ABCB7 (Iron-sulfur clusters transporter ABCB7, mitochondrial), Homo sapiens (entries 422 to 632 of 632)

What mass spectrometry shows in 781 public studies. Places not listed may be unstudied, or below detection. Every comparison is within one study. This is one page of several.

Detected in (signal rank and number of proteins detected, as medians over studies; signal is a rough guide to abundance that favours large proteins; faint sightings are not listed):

ARPE-19 cells; rank 3500 of 6600 (2 studies, 3300 to 3700)
MKL-1 cells (Homo sapiens with Merkel cell polyomavirus); rank 2700 of 3900 (1 study)
telencephalic organoids; rank 3300 of 5900 (1 study)
JeKo-1 cells; rank 3300 of 5500 (1 study)
memory T cells; rank 3300 of 5500 (1 study)
iPSC-derived cortical neurons; rank 3300 of 5500 (2 studies, 2500 to 4000)
ovarian tumor; rank 4000 of 8100 (2 studies, 3500 to 4500)
iPSC-derived retinal pigment epithelium; rank 3800 of 7600 (1 study)
bone marrow mesenchymal stromal cells; rank 3100 of 4800 (2 studies, 2500 to 3700)
HK-2 cells; rank 3000 of 4600 (2 studies, 2900 to 3100)
HFFF2 cells; rank 3600 of 6700 (1 study)
HMy2.C1R cells; rank 3900 of 7700 (1 study)
skull bone marrow; rank 3000 of 4300 (1 study)
urothelial cells; rank 3900 of 7500 (1 study)
OCI-AML3 cells; rank 3500 of 6000 (1 study)
lung tumor; rank 3700 of 6600 (3 studies, 3100 to 3700)
HCT-15 cells; rank 3300 of 5400 (1 study)
T47D cells; rank 3500 of 5900 (3 studies, 1800 to 3600)
melanoma; rank 3900 of 7300 (1 study)
bronchoalveolar lavage fluid; rank 3100 of 4600 (1 study)
MCF7 cells; rank 3900 of 7200 (11 studies, middle half 3400 to 4100)
NCI-H292 cells; rank 3500 of 6000 (1 study)
urothelial cells (Homo sapiens with BK polyomavirus); rank 4000 of 7500 (1 study)
RCC4 cells; rank 3700 of 6300 (1 study)
HaCaT cells (Homo sapiens with Human alphaherpesvirus 1); rank 3700 of 6600 (1 study)
SK-MEL-28 cells; rank 4800 of 11000 (1 study)
iPSC-derived myoblasts; rank 3500 of 5700 (1 study)
colon organoids; rank 3400 of 5400 (2 studies, 2200 to 4600)
skull; rank 3300 of 5100 (1 study)
cancer-associated fibroblasts; rank 3800 of 6700 (2 studies, 3500 to 4100)
transplanted colon organoids; rank 3200 of 4700 (1 study)
lung microvascular endothelial cells; rank 3200 of 4600 (1 study)
SK-N-BE(2)-C cells; rank 3200 of 4700 (1 study)
OVCAR-8 cells; rank 3900 of 6600 (1 study)
double-positive cells; rank 3600 of 5800 (1 study)
naive T cells; rank 3500 of 5400 (1 study)
neurons; rank 3600 of 5800 (1 study)
vertebra; rank 3600 of 5700 (1 study)
dermal fibroblasts; rank 3900 of 6400 (3 studies, 3700 to 4000)
OECM-1 cells; rank 4000 of 6700 (1 study)
KG-1a cells; rank 3800 of 6000 (1 study)
A549-ACE2 cells (Homo sapiens with Severe acute respiratory syndrome-related coronavirus); rank 3700 of 5700 (1 study)
THP-1 cells (Homo sapiens with Semliki Forest virus); rank 3400 of 4900 (1 study)
MEL202 R625G-DEG cells; rank 4400 of 7900 (1 study)
EA.hy926 cells; rank 4400 of 7900 (2 studies, 4000 to 4700)
LM2 cells; rank 4200 of 7400 (1 study)
cardiac organoids; rank 4000 of 6600 (1 study)
renal proximal tubular epithelial cells; rank 4300 of 7500 (1 study)
1321N1 cells; rank 5200 of 11000 (1 study)
DKFZ-BT40 cells; rank 3700 of 5600 (1 study)
pancreatic tumor; rank 4500 of 8200 (2 studies, 3600 to 5400)
HPAC cells; rank 3900 of 6100 (1 study)
pelvis; rank 3800 of 5400 (1 study)
renal proximal tubular epithelial cells (Homo sapiens with BK polyomavirus); rank 4500 of 7500 (1 study)
EBC-1 cells; rank 4400 of 7100 (1 study)
hepatic stellate cells; rank 4200 of 6400 (1 study)
GSC456 glioblastoma stem cells; rank 4400 of 7000 (1 study)
exocrine pancreas; rank 4400 of 6700 (1 study)
hTERT RPE-1 cells; rank 4700 of 7800 (2 studies, 4600 to 4800)
iPSC-derived midbrain dopaminergic neurons; rank 4400 of 6800 (2 studies)
lentoid bodies; rank 5000 of 8700 (1 study)
embryoid bodies; rank 4600 of 7200 (1 study)
placenta barrier model; rank 4600 of 7000 (1 study)
HFFF-TERT fibroblasts (Homo sapiens with human cytomegalovirus); rank 4700 of 7300 (1 study)
mesenchymal stem cells; rank 4600 of 6800 (1 study)
skin organoid epidermis; rank 4700 of 7100 (1 study)
liver sinusoidal endothelial cells; rank 4600 of 6800 (1 study)
OPM-2 cells; rank 5100 of 8100 (1 study)
head and neck squamous cell carcinoma tumor; rank 5400 of 9200 (1 study)
LP-1 cells; rank 5200 of 8100 (1 study)
RC-K8 cells; rank 5100 of 7800 (1 study)
Ewing sarcoma cells; rank 5000 of 7300 (1 study)
IMR-90 cells; rank 5000 of 7500 (1 study)

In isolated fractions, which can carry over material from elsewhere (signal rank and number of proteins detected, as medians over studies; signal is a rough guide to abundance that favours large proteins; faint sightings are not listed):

U2OS cells, mitochondria; rank 150 of 2100 (1 study)
K562 cells, mitochondria; rank 290 of 3100 (1 study)
SH-SY5Y cells, mitochondria; rank 320 of 3000 (1 study)
HEK293T cells, mitochondria; rank 400 of 2800 (3 studies, 310 to 660)
HAP1 cells, mitochondria; rank 410 of 2700 (1 study)
HCT116 cells, mitochondria; rank 430 of 2700 (1 study)
lung adenocarcinoma cell lines, membranes; rank 410 of 2200 (1 study)
SHEP21N cells, membranes; rank 540 of 3200 (1 study)
PC-3 cells, membranes; rank 660 of 4600 (1 study)
U2OS cells, mitochondria-enriched membranes; rank 620 of 3900 (1 study)
induced pluripotent stem cells, mitochondria-enriched membranes; rank 620 of 3300 (1 study)
LAPC-4 cells, extracellular vesicles; rank 820 of 5600 (1 study)
SK-BR-3 cells, membranes; rank 600 of 2500 (1 study)
HEK293 cells, mitochondria; rank 680 of 3100 (6 studies, 190 to 1400)
U2OS cells, mitochondrial membranes; rank 780 of 3600 (1 study)
brain, sarkosyl-insoluble fraction; rank 660 of 2500 (1 study)
MOLM-13 cells, mitochondria; rank 630 of 2100 (1 study)
K562 cells, mitochondria insoluble fraction; rank 730 of 2700 (1 study)
retinal pigment epithelium, mitochondria-enriched fraction; rank 950 of 4100 (1 study)
Caco-2 cells, membranes; rank 760 of 2600 (1 study)
glioblastoma cells, mitochondria-associated membranes; rank 1400 of 7500 (1 study)
spinal cord, synaptoneurosomes; rank 1300 of 5500 (1 study)
HEK293F cells, microsomes; rank 1000 of 3500 (1 study)
SK-N-BE(2)-C cells, plasma membrane; rank 1200 of 4900 (1 study)
HCT116 cells, nucleus; rank 1200 of 4700 (1 study)
neuroblastoma xenograft, plasma membrane; rank 1200 of 4500 (1 study)
metastatic melanoma tissue, extracellular vesicles; rank 1400 of 6000 (1 study)
HEK293 cells, soluble fraction; rank 1200 of 4200 (1 study)
K562 cells, NP-40-soluble fraction; rank 1500 of 5400 (1 study)

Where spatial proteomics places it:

mitochondrion; U2OS cells, NCI-H1568 cells, NCI-H1975 cells, NCI-H2009 cells, NCI-H727 cells, Flp-In 293 cells, MRC-5 cells, fibroblasts, HFFF2 cells, liver, HEK293 cells, THP-1 cells, iNeurons, iPSC-CMs, A549 cells

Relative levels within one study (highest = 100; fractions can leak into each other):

SK-BR-3 cells 100, HCC1187 cells 99, HCC1569 cells 77, HCC70 cells 73, down to MCF7 cells 54
hepatocytes 100, Kupffer cells 43, liver sinusoidal endothelial cells 9, hepatic stellate cells 7
embryonic stem cells 100, embryoid bodies 61, foreskin fibroblasts 44
HL-60 cells 100, MM6 cells 85, Mono-Mac-6 cells 78, ME-1 cells 67, down to KG-1a cells 23
A375 cells 100, SK-MEL-1 cells 86, G-361 cells 85, SK-MEL-3 cells 71, down to RPMI-7951 cells 37
Kasumi-10 cells 100, COG-LL-355h cells 72, LC4-1 cells 70, BE-13 cells 69, down to RPMI-8402 cells 40
TT cells 100, KYSE-270 cells 91, COR-L24 cells 47, SU.86.86 cells 28
stromal vascular fraction 100, adipocytes 84, white adipose tissue 46
HEK293T cells 100, U2OS cells 80, HCT116 cells 50, RPE1 cells 43
PLC/PRF/5 cells 100, SNU-182 cells 100, HuH-1 cells 83, HLE cells 78, down to Huh7 cells 32
NCI-H1975 cells 100, A431 cells 70, LPS141 cells 67, NCI-H2030 cells 65, down to MCF7 cells 25
PANC-1 cells 100, AsPC-1 cells 89, Panc 10.05 cells 83, MIA PaCa-2 cells 70, down to HPAC cells 32
PLC/PRF/5 cells 100, SNU-182 cells 100, HuH-1 cells 84, HLE cells 78, down to Huh7 cells 32
OVSAHO cells 100, NIH:OVCAR-3 cells 85, JHOC-5 cells 76, CaOV3 cells 75, down to IGROV1 cells 37
fractions of HEK293T cells: whole 100, SEC61b-positive ER membrane vesicles 61, microsomes 35
fractions of MDA-MB-231 cells: motile vesicles 100, blebbisomes 76, large extracellular vesicles 59, small extracellular vesicles 1

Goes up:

dBET6-resistant vs parental, in human A1847 ovarian cancer cells: 1.7x (n=4)
thalidomide-degrader-resistant vs parental, in human A1847 ovarian cancer cells: 1.9x (n=4)
3D culture vs 2D adherent culture, control shGFP cells, in human A673 Ewing sarcoma cells: 1.4x (n=3)
adipogenic differentiation (14 days) vs undifferentiated, in human bone marrow-derived mesenchymal stromal cells expanded in culture: 2x (n=5)
colorectal adenocarcinoma vs matched benign colonic mucosa, in colorectal adenocarcinoma tissue of colorectal cancer patients vs colonic mucosa of colorectal cancer patients: 1.9x (n=15)
30 days of differentiation vs undifferentiated stem cells, in human neocortex-derived neuroepithelial stem cell cultures: 2.1x (n=3)
60 days of differentiation vs undifferentiated stem cells, in human neocortex-derived neuroepithelial stem cell cultures: 2.9x (n=3)
90 days of differentiation vs undifferentiated stem cells, in human neocortex-derived neuroepithelial stem cell cultures: 3.6x (n=3)
120 days of differentiation vs undifferentiated stem cells, in human neocortex-derived neuroepithelial stem cell cultures: 4.2x (n=2)
rosiglitazone vs solvent control, in adipocytes differentiated in culture from stromal vascular fraction cells of human subcutaneous adipose tissue: 2.3x (n=7)
MRPS27 knockout vs wild type, in human HEK293 cells: 1.6x (n=4)
hypoxia (1% O2, 1 week) vs normoxia (21% O2), in human HEK293 wild-type cells: 1.6x (n=3)
HCMV infection (72 h) vs mock, in wild-type cells, in human HFF-1 foreskin fibroblasts: 1.6x (n=4)
HCMV infection (72 h) vs mock, in ZAP knockout cells, in human HFF-1 foreskin fibroblasts: 1.9x (n=4)
ATG12 knockout vs wild type, in day-12 induced neurons derived from human H9 embryonic stem cells: 1.4x (n=3)
Torin vs untreated, in quintuple ER-phagy receptor knockout, in day-12 induced neurons derived from human H9 embryonic stem cells: 1.4x (n=3)
day 7 of neuronal induction vs undifferentiated iPSCs, in human iPSC-derived cells carrying doxycycline-inducible NGN2, cultured feeder-free: 1.6x (n=3)
day 14 of neuronal induction vs undifferentiated iPSCs, in human iPSC-derived cells carrying doxycycline-inducible NGN2, cultured feeder-free: 1.8x (n=3)
iPSC 201B7 vs parental dermal fibroblasts, in human induced pluripotent stem cells 201B7 vs human dermal fibroblasts HDF1388 in culture: 1.7x (n=3)
day 60 vs day 5 of maturation, wild type, in human iPSC-derived cardiomyocytes: 6.4x (n=3)
day 60 vs day 5 of maturation, cTnC D65A mutant, in human iPSC-derived cardiomyocytes: 9.2x (n=3)
day 7 of neuronal differentiation vs undifferentiated iPSCs, in human KOLF2.1J iPSCs differentiated into neurons in culture: 1.7x (n=5)
day 5 vs day 0 of doxycycline-induced NGN3 differentiation, in human NGN3-inducible iPSC-derived neurons (NGN3m line) differentiated in culture: 1.7x (n=3)
PMA vs untreated, in SNORD127-inactivated cells, in human K562 cells with SNORD127 gene inactivated: 1.6x (n=3)
PMA vs untreated, in SNORD98-inactivated cells, in human K562 cells with SNORD98 gene inactivated: 1.5x (n=4)
PMA vs untreated, in SNORD91A-inactivated cells, in human K562 cells with SNORD91A gene inactivated: 1.6x (n=4)
imatinib-resistant ImR vs parental K562, both drug-free, in human K562 chronic myeloid leukemia cells and their imatinib-resistant derivative ImR: 1.3x (n=4)
hepatocellular carcinoma vs intrahepatic cholangiocarcinoma on normal liver, in fresh-frozen tumour tissue from patients with liver or bile duct cancers: 2x (n=6)
IGF1 supplementation vs none, day 7 of differentiation, in primary human myotubes differentiated in culture from skeletal muscle myoblasts in serum-free medium: 2.5x (n=4)
IGF1 supplementation vs none, day 9 of differentiation, in primary human myotubes differentiated in culture from skeletal muscle myoblasts in serum-free medium: 2x (n=4)
IGF1 supplementation vs none, day 10 of differentiation, in primary human myotubes differentiated in culture from skeletal muscle myoblasts in serum-free medium: 3x (n=4)
day 59 duct-like organoids vs day 13 pancreatic progenitors, in pancreatic cells differentiated in vitro from human embryonic stem cell line HUES8: 1.4x (n=3)
day 18 vs day 0 of neuronal induction, 2D culture, in human ReNcell neural stem cells differentiated into neurons: 1.9x (n=2)
day 3 vs day 0 of neuronal induction, 3D culture, in human ReNcell neural stem cells differentiated into neurons: 1.4x (n=2)
day 8 vs day 0 of neuronal induction, 3D culture, in human ReNcell neural stem cells differentiated into neurons: 1.6x (n=2)
day 18 vs day 0 of neuronal induction, 3D culture, in human ReNcell neural stem cells differentiated into neurons: 2x (n=2)
retinoic acid in 10% FBS for 6 days vs undifferentiated, in human SH-SY5Y neuroblastoma cells: 2.3x (n=3)
differentiation for 10 days vs undifferentiated, wild type, in human SH-SY5Y neuroblastoma cells: 1.9x (n=3)
long-term endurance training vs untrained, in men, in vastus lateralis skeletal muscle of adult men: 1.4x (n=9)
long-term endurance training vs untrained, in women, in vastus lateralis skeletal muscle of adult women: 1.3x (n=8)
MVA infection (12 h) vs mock-infected (12 h), in PMA-differentiated human THP-1 macrophages: 1.4x (n=2)
PMA-differentiated M0 macrophages vs undifferentiated THP-1 monocytes, in PMA-differentiated human THP-1 macrophages vs human THP-1 cells: 2.2x (n=3)
TBXT-inhibiting DARPin D4 vs control DARPin E3_5, both with non-targeting sgRNA, in human UM-Chor1 chordoma cells expressing Cas9: 1.6x (n=3)

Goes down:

EBV infection (7 days) vs uninfected, in primary B cells isolated from human peripheral blood and cultured: 1.3x (n=3)
24 h after induction vs uninduced, both DMSO vehicle, in chromatin fraction of human BLaER1 cells: 1.9x (n=3)
hESC-macrophage engraftment vs no macrophages, day 3, in engineered cardiac microtissues from human embryonic stem cell-derived cardiomyocytes and fibroblasts: 1.7x (n=7)
primary colorectal carcinoma vs normal adjacent mucosa, in colon tissue of patients with metastatic colorectal cancer: 1.9x (n=4)
embryoid bodies vs iPSCs, in embryoid bodies differentiated from human hi12 iPSCs vs human hi12 induced pluripotent stem cells: 1.4x (n=3)
embryoid body differentiation vs undifferentiated stem cells, in embryoid bodies differentiated from human HS980 embryonic stem cells vs human HS980 embryonic stem cells: 1.6x (n=3)
gefitinib-resistant HCC827/GR vs parental HCC827, in human HCC827 lung adenocarcinoma cells: 1.6x (n=3)
NDUFA8 knockout vs wild type, in human HEK293T cells: 1.6x (n=3)
HNF4A DNA-binding domain deletion vs wild type, at day 16, in immature hepatocytes (day 16 of differentiation) derived from human embryonic stem cells: 1.9x (n=4)
simvastatin (25 µM, 48 h) vs vehicle control, in human HepG2 cells: quantified only in control (n=3, technical repeats)
25 µM mitragynine (24 h) vs DMSO vehicle, in human HT-29 colorectal adenocarcinoma cells: 2.8x (n=5)
50 µM mitragynine (24 h) vs DMSO vehicle, in human HT-29 colorectal adenocarcinoma cells: 2.2x (n=5)
iPSC-derived endothelial cells (day 21) vs undifferentiated iPSCs, in human iPSC-derived endothelial cells vs human induced pluripotent stem cells: 1.9x (n=3)
day 7 of differentiation vs day 0 iPSCs, in human Ff-I01 iPSCs differentiated into hepatocyte-like cells in 2D culture: 1.3x (n=3)
chronic BRAF-inhibitor resistant vs parental, both DMSO-treated, in human K029A melanoma cells: 1.6x (n=3)
lymphocyte-rich hepatocellular carcinoma vs adjacent normal tissue, in formalin-fixed paraffin-embedded liver tissue from patients with hepatocellular carcinoma: 1.6x (n=13)
TR-57 (150 nM, 48 h) vs DMSO vehicle, in human MDA-MB-231 triple-negative breast cancer cells: 2.4x (n=11)
fragile X syndrome vs control, in neurons differentiated from human pluripotent stem cells: quantified only in Control (n=4)
reconditioning with whole blood vs decellularized, in tissue-engineered human veins: 1.5x (n=15)

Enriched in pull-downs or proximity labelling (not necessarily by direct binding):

FLAG-SPSB1 pull-down vs empty vector pull-down, in anti-FLAG pull-downs from human 293FT cells: 3.3x (n=4)
COX4-Flag pull-down vs COA7 knockout control, in anti-FLAG pull-downs from human cultured cells: 4.6x (n=3)
wild-type Sec61b pull-down vs control pull-down, in Sec61b pull-downs from human HEK293 cells: quantified only in Sec61b WT (n=2)
wild-type Sec61b pull-down with ER stress-inducing drug vs control pull-down, in Sec61b pull-downs from human HEK293 cells: quantified only in Sec61b WT + drug (n=2)
wild-type GCase pull-down vs empty vector control, in anti-FLAG pull-downs from human Flp-In T-REx HEK293 cells inducibly expressing V5-FLAG-tagged GCase or empty vector: 4x (n=2)
E326K GCase pull-down vs empty vector control, in anti-FLAG pull-downs from human Flp-In T-REx HEK293 cells inducibly expressing V5-FLAG-tagged GCase or empty vector: 3.8x (n=2)
L444P GCase pull-down vs empty vector control, in anti-FLAG pull-downs from human Flp-In T-REx HEK293 cells inducibly expressing V5-FLAG-tagged GCase or empty vector: 3.4x (n=2)
FLAG-SFXN4 pull-down vs control pull-down, in anti-FLAG pull-downs from human HEK293 cells: 2.4x (n=3)
SLC6A8 wild-type pull-down vs GFP alone, in Strep-Tactin pull-downs from human HEK293 Jump-In cells expressing Strep-HA tagged bait: 13x (n=2)
MTS-APEX2 labelling pull-down vs negative control, in streptavidin pull-downs of biotin-labelled proteins from human HEK293 cells expressing mitochondrial matrix-targeted APEX2: 15x (n=3)
RAB5C-SAMM50 split-TurboID vs SAMM50 C-terminal half alone, steady state, in streptavidin pull-downs of biotinylated proteins from human HEK293 cells expressing split-TurboID constructs: quantified only in RAB5C-SAMM50 split (n=3)
FAM134B BiCAP pull-down vs control vector pull-down, in anti-GFP BiCAP pull-downs from human HEK293T cells co-expressing V1 and V2 constructs: 5.4x (n=3)
FAM134B BiCAP pull-down vs control vector pull-down, both with Torin 1, in anti-GFP BiCAP pull-downs from human HEK293T cells co-expressing V1 and V2 constructs: 7.2x (n=3)
NS4B BioID vs negative control, in BioID proximity-labelled proteins from human T-REx HEK293 cells: 5.6x (n=4)
YFP-PML pull-down vs wild-type control pull-down, both treated with 1 uM arsenic for 2 h, in anti-GFP nanobody pull-downs from nuclear extracts of human U2OS cells: 3x (n=4)
GFP-FAM134B pull-down vs GFP alone, in anti-GFP pull-downs from human U2OS cells: 2.2x (n=3)

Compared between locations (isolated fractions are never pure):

membrane/organelle fraction vs cytosol, resting cells, in Homo sapiens CD4+ T cells: 4.7x higher (n=3)
isolated cerebral vessels vs bulk cortical tissue, in cortical brain tissue of healthy adult humans: 2x higher (n=4)
foreskin fibroblasts vs H9 embryonic stem cells, in Homo sapiens: 1.4x lower (n=3)
foreskin fibroblasts vs HS980 embryonic stem cells, in Homo sapiens: 2.3x lower (n=3)
microsomes vs cell lysate, in human HEK293T cells expressing cleavable epitope-tagged SEC61b: 2.6x lower (n=3)
hepatic stellate cells vs hepatocytes, in Homo sapiens: 8.3x lower (n=3)
HLE cells vs PH5CH hepatocytes, in Homo sapiens: 1.6x higher (n=3)
liver sinusoidal endothelial cells vs hepatocytes, in Homo sapiens: 11x lower (n=3)
MoVes vs small EVs, in extracellular vesicles from human MDA-MB-231 breast cancer cells: 210x higher (n=3)
nucleus vs whole cell input, in human neural stem cells: 1.6x lower (n=4)
islets vs exocrine tissue, non-pregnant, in Homo sapiens: 1.6x higher (n=6)
type II vs type I fibers, before training, in Homo sapiens skeletal muscle: 2.1x lower (n=12)
type II vs type I fibers, before training, in Homo sapiens skeletal muscle: 2x lower (n=12)
whole adipose tissue vs stromal vascular fraction, in Homo sapiens: 2.1x lower (n=7)